# Arabidopsis thaliana IMPA3 – Importin subunit alpha-3

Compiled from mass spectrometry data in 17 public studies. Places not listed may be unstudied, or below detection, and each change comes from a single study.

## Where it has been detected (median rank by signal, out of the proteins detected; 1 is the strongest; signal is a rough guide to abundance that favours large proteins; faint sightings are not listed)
  mature pollen; rank 400 of 3700 (1 study)
  cell suspension culture; rank 700 of 4800 (1 study)
  embryo; rank 520 of 1900 (1 study)
  cultured cells; rank 1300 of 3500 (3 studies, 1000 to 2400)
  seedling; rank 2500 of 6100 (3 studies, 1600 to 3000)
  root; rank 2600 of 6400 (2 studies, 2400 to 2800)
  whole plant; rank 4000 of 8500 (2 studies, 2800 to 5300)
  seed; rank 4300 of 7800 (1 study)

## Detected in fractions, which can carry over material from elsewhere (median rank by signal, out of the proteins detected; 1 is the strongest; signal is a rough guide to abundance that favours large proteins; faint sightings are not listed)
  cell suspension culture, soluble fraction; rank 150 of 6000 (1 study)

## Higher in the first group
  imbibed (48 h) vs after-ripened seeds, monosomal fraction — seeds of Arabidopsis thaliana accession Cvi-0 — 2.1x (n=3)

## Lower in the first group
  72 h white light vs 0 h (etiolated) — whole seedlings of Arabidopsis thaliana Col-0 grown 3 days in the dark — 2x (n=3)